Title: Gallus gallus HELZ, C3H1-type domain-containing protein [R4GME5]

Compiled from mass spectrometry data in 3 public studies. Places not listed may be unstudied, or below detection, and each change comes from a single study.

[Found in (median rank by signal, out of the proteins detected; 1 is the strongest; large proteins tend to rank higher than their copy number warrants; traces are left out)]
  DT40 cells; rank 3400 of 6100 (1 study)
  bursa of Fabricius (Gallus gallus with Reticuloendotheliosis virus); rank 3500 of 5600 (1 study)

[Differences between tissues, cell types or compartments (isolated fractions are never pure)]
  migrasomes (collagen) vs cell body [Gallus gallus embryo cells]: 1.6-fold lower (n=3)
  migrasomes (trypsin) vs cell body [Gallus gallus embryo cells]: 1.4-fold lower (n=2)